# Protein abundance in the human MV4-11 acute myeloid leukaemia line (1 to 283 of 7368)

MV4-11 is a human acute myeloid leukaemia (monocytic) cell line that grows in suspension and depends on FLT3 receptor tyrosine kinase signalling. Whole-cell lysate was digested and profiled without labels, and proteins were ranked by copy-number-like iBAQ values.

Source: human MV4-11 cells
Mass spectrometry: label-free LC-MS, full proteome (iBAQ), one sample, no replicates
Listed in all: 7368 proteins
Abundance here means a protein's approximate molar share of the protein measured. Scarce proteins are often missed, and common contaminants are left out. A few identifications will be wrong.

Rank,Gene name,Description,Share (%)
1,ACTB,"Actin, cytoplasmic 1",2
2,H4C1,Histone H4,1.1
3,PPIA,Peptidyl-prolyl cis-trans isomerase A,0.93
4,HMGB1,High mobility group protein B1,0.88
5,GAPDH,Glyceraldehyde-3-phosphate dehydrogenase,0.85
6,RPS27A,Ubiquitin-ribosomal protein eS31 fusion protein,0.85
7,SUMO2,Small ubiquitin-related modifier 2,0.76
8,RPL35,Large ribosomal subunit protein uL29,0.71
9,RPS14,Small ribosomal subunit protein uS11,0.66
10,PFN1,Profilin-1,0.66
11,TUBB4B,Tubulin beta-4B chain,0.64
12,H2AC14/H2AC12/H2AJ/…,Histone H2A type 1-J,0.58
13,RPS25,Small ribosomal subunit protein eS25,0.55
14,ALDOA,Fructose-bisphosphate aldolase A,0.52
15,H3C15/H3-4/H3-3A/…,Histone H3.2,0.51
16,CFL1,Cofilin-1,0.5
17,HSPA8,Heat shock cognate 71 kDa protein,0.49
18,HSPE1,"10 kDa heat shock protein, mitochondrial",0.48
19,HSP90AB1,Heat shock protein HSP 90-beta,0.46
20,FKBP1A,Peptidyl-prolyl cis-trans isomerase FKBP1A,0.45
21,HSPD1,"60 kDa heat shock protein, mitochondrial",0.44
22,TUBA1B,Tubulin alpha-1B chain,0.41
23,RPL7A,Large ribosomal subunit protein eL8,0.41
24,LDHA,L-lactate dehydrogenase A chain,0.4
25,TPI1,Triosephosphate isomerase,0.39
26,RPL4,Large ribosomal subunit protein uL4,0.39
27,EEF1A1P5/EEF1A1,Putative elongation factor 1-alpha-like 3,0.38
28,MSN,Moesin,0.36
29,PRDX1,Peroxiredoxin-1,0.36
30,RPS19,Small ribosomal subunit protein eS19,0.35
31,H1-4,Histone H1.4,0.35
32,RPS18,Small ribosomal subunit protein uS13,0.35
33,RPS11,Small ribosomal subunit protein uS17,0.34
34,RPS20,Small ribosomal subunit protein uS10,0.34
35,RPS21,Small ribosomal subunit protein eS21,0.34
36,TKT,Transketolase,0.33
37,TAGLN2,Transgelin-2,0.33
38,RPS27,Small ribosomal subunit protein eS27,0.33
39,RPL7,Large ribosomal subunit protein uL30,0.33
40,PGK1,Phosphoglycerate kinase 1,0.32
41,RPL23A,Large ribosomal subunit protein uL23,0.32
42,RPS3A,Small ribosomal subunit protein eS1,0.32
43,HSPA5,Endoplasmic reticulum chaperone BiP,0.32
44,ENO1,Alpha-enolase,0.31
45,RPS15A,Small ribosomal subunit protein uS8,0.31
46,HMGB2,High mobility group protein B2,0.31
47,RPSA,Small ribosomal subunit protein uS2,0.31
48,EEF2,Elongation factor 2,0.3
49,MDH2,"Malate dehydrogenase, mitochondrial",0.3
50,H1-5,Histone H1.5,0.3
51,RPL13,Large ribosomal subunit protein eL13,0.3
52,RPS13,Small ribosomal subunit protein uS15,0.3
53,RPL34,Large ribosomal subunit protein eL34,0.29
54,MIF,Macrophage migration inhibitory factor,0.29
55,RPL13A,Large ribosomal subunit protein uL13,0.29
56,LGALS1,Galectin-1,0.29
57,RPL36,Large ribosomal subunit protein eL36,0.28
58,RAN,GTP-binding nuclear protein Ran,0.28
59,RPL26,Large ribosomal subunit protein uL24,0.28
60,RPL22,Large ribosomal subunit protein eL22,0.28
61,RPL27,Large ribosomal subunit protein eL27,0.28
62,YWHAZ,14-3-3 protein zeta/delta,0.27
63,TXN,Thioredoxin,0.27
64,H2BC4/H2BC12L/H2BC12,Histone H2B type 1-C/E/F/G/I,0.26
65,ATP5F1B,"ATP synthase F(1) complex subunit beta, mitochondrial",0.26
66,RPL24,Large ribosomal subunit protein eL24,0.26
67,HSPA9,"Stress-70 protein, mitochondrial",0.26
68,RPS2,Small ribosomal subunit protein uS5,0.25
69,EIF5A/EIF5A2,Eukaryotic translation initiation factor 5A-1,0.25
70,ATP5MK,"ATP synthase F(0) complex subunit k, mitochondrial",0.25
71,RPS4X,"Small ribosomal subunit protein eS4, X isoform",0.25
72,RPL28,Large ribosomal subunit protein eL28,0.24
73,S100A11,Protein S100-A11,0.24
74,PKM,Pyruvate kinase PKM,0.24
75,RPL18,Large ribosomal subunit protein eL18,0.23
76,LDHB,L-lactate dehydrogenase B chain,0.23
77,NPM1,Nucleophosmin,0.23
78,PHGDH,D-3-phosphoglycerate dehydrogenase,0.23
79,RPS9,Small ribosomal subunit protein uS4,0.22
80,STMN1,Stathmin,0.21
81,LYZ,Lysozyme C,0.21
82,RPL14,Large ribosomal subunit protein eL14,0.21
83,RPL38,Large ribosomal subunit protein eL38,0.21
84,AK2,"Adenylate kinase 2, mitochondrial",0.21
85,PPIB,Peptidyl-prolyl cis-trans isomerase B,0.21
86,MT1G/MT1X/MT2A/…,Metallothionein-1G,0.21
87,RPS16,Small ribosomal subunit protein uS9,0.2
88,ATP5F1A,"ATP synthase F(1) complex subunit alpha, mitochondrial",0.2
89,RPL11,Large ribosomal subunit protein uL5,0.2
90,FABP5,Fatty acid-binding protein 5,0.2
91,NME2,Nucleoside diphosphate kinase B,0.2
92,ERH,Enhancer of rudimentary homolog,0.19
93,NCL,Nucleolin,0.19
94,RPLP2,Large ribosomal subunit protein P2,0.19
95,CAPG,Macrophage-capping protein,0.19
96,RPL19,Large ribosomal subunit protein eL19,0.19
97,LCP1,Plastin-2,0.19
98,RAC1,Ras-related C3 botulinum toxin substrate 1,0.19
99,YWHAE,14-3-3 protein epsilon,0.19
100,RPS8,Small ribosomal subunit protein eS8,0.19
101,RPL10A,Large ribosomal subunit protein uL1,0.19
102,GSTP1,Glutathione S-transferase P,0.19
103,SNRPE,Small nuclear ribonucleoprotein E,0.18
104,CCT8,T-complex protein 1 subunit theta,0.18
105,RPS12,Small ribosomal subunit protein eS12,0.18
106,PSMA5,Proteasome subunit alpha type-5,0.18
107,RPLP1,Large ribosomal subunit protein P1,0.18
108,SLC25A5,ADP/ATP translocase 2,0.18
109,RPS6,Small ribosomal subunit protein eS6,0.18
110,RPL12,Large ribosomal subunit protein uL11,0.18
111,TBCA,Tubulin-specific chaperone A,0.18
112,ARHGDIB,Rho GDP-dissociation inhibitor 2,0.18
113,RPL30,Large ribosomal subunit protein eL30,0.18
114,RPS3,Small ribosomal subunit protein uS3,0.18
115,HNRNPC,Heterogeneous nuclear ribonucleoprotein C,0.18
116,PCNA,Proliferating cell nuclear antigen,0.17
117,RACK1,Small ribosomal subunit protein RACK1,0.17
118,RPL6,Large ribosomal subunit protein eL6,0.17
119,ARPC4,Actin-related protein 2/3 complex subunit 4,0.17
120,CLIC1,Chloride intracellular channel protein 1,0.17
121,RPL31,Large ribosomal subunit protein eL31,0.17
122,ANP32A,Acidic leucine-rich nuclear phosphoprotein 32 family member A,0.17
123,CCT6A,T-complex protein 1 subunit zeta,0.17
124,EIF4A1,Eukaryotic initiation factor 4A-I,0.17
125,RPL5,Large ribosomal subunit protein uL18,0.16
126,RPL8,Large ribosomal subunit protein uL2,0.16
127,RPL29,Large ribosomal subunit protein eL29,0.16
128,FAU,Ubiquitin-like FUBI-ribosomal protein eS30 fusion protein,0.16
129,SERBP1,SERPINE1 mRNA-binding protein 1,0.16
130,HNRNPD,Heterogeneous nuclear ribonucleoprotein D0,0.16
131,GPI,Glucose-6-phosphate isomerase,0.16
132,ATP5F1EP2/ATP5F1E,"ATP synthase subunit epsilon-like protein, mitochondrial",0.16
133,RPL27A,Large ribosomal subunit protein uL15,0.16
134,CORO1A,Coronin-1A,0.16
135,TALDO1,Transaldolase,0.16
136,SOD1,Superoxide dismutase [Cu-Zn],0.15
137,HNRNPA2B1,Heterogeneous nuclear ribonucleoproteins A2/B1,0.15
138,PTBP1,Polypyrimidine tract-binding protein 1,0.15
139,SUB1,Activated RNA polymerase II transcriptional coactivator p15,0.15
140,RPS17,Small ribosomal subunit protein eS17,0.15
141,HNRNPU,Heterogeneous nuclear ribonucleoprotein U,0.15
142,CAPZB,F-actin-capping protein subunit beta,0.15
143,P4HB,Protein disulfide-isomerase,0.14
144,RPL32,Large ribosomal subunit protein eL32,0.14
145,PEBP1,Phosphatidylethanolamine-binding protein 1,0.14
146,HINT1,Adenosine 5'-monophosphoramidase HINT1,0.14
147,ATP5MG,"ATP synthase F(0) complex subunit g, mitochondrial",0.14
148,RPLP0,Large ribosomal subunit protein uL10,0.14
149,PHB2,Prohibitin-2,0.14
150,NACA,Nascent polypeptide-associated complex subunit alpha,0.14
151,RPL18A,Large ribosomal subunit protein eL20,0.14
152,HSP90AA1,Heat shock protein HSP 90-alpha,0.14
153,PRDX2,Peroxiredoxin-2,0.14
154,ERP29,Endoplasmic reticulum resident protein 29,0.13
155,ATP5PO,"ATP synthase peripheral stalk subunit OSCP, mitochondrial",0.13
156,PSAT1,Phosphoserine aminotransferase,0.13
157,XRCC6,X-ray repair cross-complementing protein 6,0.13
158,HSP90B1,Endoplasmin,0.13
159,ARPC5,Actin-related protein 2/3 complex subunit 5,0.13
160,EEF1G,Elongation factor 1-gamma,0.13
161,KHSRP,Far upstream element-binding protein 2,0.13
162,RAB7A,Ras-related protein Rab-7a,0.13
163,ECH1,"Delta(3,5)-Delta(2,4)-dienoyl-CoA isomerase, mitochondrial",0.12
164,HNRNPA1/HNRNPA1L2,Heterogeneous nuclear ribonucleoprotein A1,0.12
165,PGLS,6-phosphogluconolactonase,0.12
166,CCT7,T-complex protein 1 subunit eta,0.12
167,TUBB,Tubulin beta chain,0.12
168,TMEM109,Voltage-gated monoatomic cation channel TMEM109,0.12
169,SRP14,Signal recognition particle 14 kDa protein,0.12
170,PAICS,Bifunctional phosphoribosylaminoimidazole carboxylase/phosphoribosylaminoimidazole succinocarboxamide synthetase,0.12
171,ARF1/ARF3,ADP-ribosylation factor 1,0.12
172,PSMA4,Proteasome subunit alpha type-4,0.12
173,YWHAB,14-3-3 protein beta/alpha,0.12
174,CYCS,Cytochrome c,0.12
175,RPL23,Large ribosomal subunit protein uL14,0.12
176,RPL35A,Large ribosomal subunit protein eL33,0.12
177,RPS10,Small ribosomal subunit protein eS10,0.12
178,CCT2,T-complex protein 1 subunit beta,0.12
179,YWHAG,14-3-3 protein gamma,0.12
180,SLC25A3,Solute carrier family 25 member 3,0.12
181,GMFG,Glia maturation factor gamma,0.12
182,RHOA,Transforming protein RhoA,0.12
183,ANP32B,Acidic leucine-rich nuclear phosphoprotein 32 family member B,0.12
184,IMPDH2,Inosine-5'-monophosphate dehydrogenase 2,0.12
185,SH3BGRL3,SH3 domain-binding glutamic acid-rich-like protein 3,0.11
186,CD63,CD63 antigen,0.11
187,S100A4,Protein S100-A4,0.11
188,UBE2I,SUMO-conjugating enzyme UBC9,0.11
189,WARS1,"Tryptophan--tRNA ligase, cytoplasmic",0.11
190,CAT,Catalase,0.11
191,ARPC3,Actin-related protein 2/3 complex subunit 3,0.11
192,IDH2,"Isocitrate dehydrogenase [NADP], mitochondrial",0.11
193,PSMA3,Proteasome subunit alpha type-3,0.11
194,CCT3,T-complex protein 1 subunit gamma,0.11
195,RUVBL1,RuvB-like 1,0.11
196,SHMT2,"Serine hydroxymethyltransferase, mitochondrial",0.1
197,WDR1,WD repeat-containing protein 1,0.1
198,PDIA3,Protein disulfide-isomerase A3,0.1
199,AHCY,Adenosylhomocysteinase,0.1
200,CNN2,Calponin-2,0.1
201,CS,"Citrate synthase, mitochondrial",0.1
202,RPL37A,Large ribosomal subunit protein eL43,0.1
203,PSME2,Proteasome activator complex subunit 2,0.1
204,SNRPD3,Small nuclear ribonucleoprotein Sm D3,0.099
205,PCBP1,Poly(rC)-binding protein 1,0.099
206,RPL21,Large ribosomal subunit protein eL21,0.097
207,TCP1,T-complex protein 1 subunit alpha,0.097
208,YWHAQ,14-3-3 protein theta,0.096
209,NONO,Non-POU domain-containing octamer-binding protein,0.096
210,RUVBL2,RuvB-like 2,0.096
211,STMN2,Stathmin-2,0.096
212,PCBP2,Poly(rC)-binding protein 2,0.096
213,DAD1,Dolichyl-diphosphooligosaccharide--protein glycosyltransferase subunit DAD1,0.096
214,MYL6,Myosin light polypeptide 6,0.096
215,XRCC5,X-ray repair cross-complementing protein 5,0.095
216,CCT4,T-complex protein 1 subunit delta,0.094
217,ARPC1B,Actin-related protein 2/3 complex subunit 1B,0.093
218,KPNB1,Importin subunit beta-1,0.093
219,PA2G4,Proliferation-associated protein 2G4,0.092
220,SFPQ,"Splicing factor, proline- and glutamine-rich",0.092
221,HNRNPL,Heterogeneous nuclear ribonucleoprotein L,0.092
222,RPL15,Large ribosomal subunit protein eL15,0.092
223,MGST2,Microsomal glutathione S-transferase 2,0.091
224,PGD,"6-phosphogluconate dehydrogenase, decarboxylating",0.09
225,UBE2N/UBE2NL,Ubiquitin-conjugating enzyme E2 N,0.089
226,TMSB4X,Thymosin beta-4,0.089
227,HNRNPK,Heterogeneous nuclear ribonucleoprotein K,0.089
228,SRSF3,Serine/arginine-rich splicing factor 3,0.088
229,BTF3,Transcription factor BTF3,0.088
230,RANBP1,Ran-specific GTPase-activating protein,0.088
231,ILF2,Interleukin enhancer-binding factor 2,0.088
232,RPS23,Small ribosomal subunit protein uS12,0.088
233,ACTR3,Actin-related protein 3,0.088
234,RPN1,Dolichyl-diphosphooligosaccharide--protein glycosyltransferase subunit 1,0.087
235,APRT,Adenine phosphoribosyltransferase,0.087
236,ACTR2,Actin-related protein 2,0.087
237,RAC2,Ras-related C3 botulinum toxin substrate 2,0.086
238,DBI,Acyl-CoA-binding protein,0.086
239,ARHGDIA,Rho GDP-dissociation inhibitor 1,0.086
240,PSMA6,Proteasome subunit alpha type-6,0.086
241,VDAC1,Non-selective voltage-gated ion channel VDAC1,0.085
242,EIF2S3/EIF2S3B,Eukaryotic translation initiation factor 2 subunit 3,0.085
243,PGAM1,Phosphoglycerate mutase 1,0.085
244,TRIM28,Transcription intermediary factor 1-beta,0.085
245,SRSF6,Serine/arginine-rich splicing factor 6,0.085
246,HMGB3,High mobility group protein B3,0.084
247,TCEA1,Transcription elongation factor A protein 1,0.083
248,LONP1,"Lon protease homolog, mitochondrial",0.083
249,VASP,Vasodilator-stimulated phosphoprotein,0.083
250,CPSF6,Cleavage and polyadenylation specificity factor subunit 6,0.083
251,ST13/ST13P5,Hsc70-interacting protein,0.082
252,LYPLA1,Acyl-protein thioesterase 1,0.082
253,VDAC2,Non-selective voltage-gated ion channel VDAC2,0.082
254,GDI2,Rab GDP dissociation inhibitor beta,0.082
255,SAMHD1,Deoxynucleoside triphosphate triphosphohydrolase SAMHD1,0.081
256,RPL3,Large ribosomal subunit protein uL3,0.081
257,LSM6,U6 snRNA-associated Sm-like protein LSm6,0.081
258,ACAT1,"Acetyl-CoA acetyltransferase, mitochondrial",0.081
259,CTSD,Cathepsin D,0.08
260,PPIF,"Peptidyl-prolyl cis-trans isomerase F, mitochondrial",0.08
261,PRKCSH,Glucosidase 2 subunit beta,0.08
262,PSMA1,Proteasome subunit alpha type-1,0.08
263,FUS,RNA-binding protein FUS,0.079
264,RCC2,Protein RCC2,0.079
265,HSPB1,Heat shock protein beta-1,0.079
266,TUFM,"Elongation factor Tu, mitochondrial",0.078
267,SARNP,SAP domain-containing ribonucleoprotein,0.078
268,LRRC59,Leucine-rich repeat-containing protein 59,0.078
269,RAB5C,Ras-related protein Rab-5C,0.078
270,COX5B,"Cytochrome c oxidase subunit 5B, mitochondrial",0.078
271,TMED9,Transmembrane emp24 domain-containing protein 9,0.078
272,EIF3K,Eukaryotic translation initiation factor 3 subunit K,0.078
273,EEF1D,Elongation factor 1-delta,0.077
274,ANXA2/ANXA2P2,Annexin A2,0.076
275,SFN,14-3-3 protein sigma,0.076
276,STIP1,Stress-induced-phosphoprotein 1,0.076
277,CYRIB,CYFIP-related Rac1 interactor B,0.076
278,TPM3,Tropomyosin alpha-3 chain,0.076
279,SNRPD2,Small nuclear ribonucleoprotein Sm D2,0.075
280,CCT5,T-complex protein 1 subunit epsilon,0.075
281,APEX1,DNA repair nuclease/redox regulator APEX1,0.075
282,LSM3,U6 snRNA-associated Sm-like protein LSm3,0.074
283,COX6C,Cytochrome c oxidase subunit 6C,0.074

Histones and ribosomal proteins are especially prominent near the top, which is consistent with a small, rapidly dividing blood cell with little cytoplasm. Moesin is also highly ranked, and the myeloid marker CD68 is detected.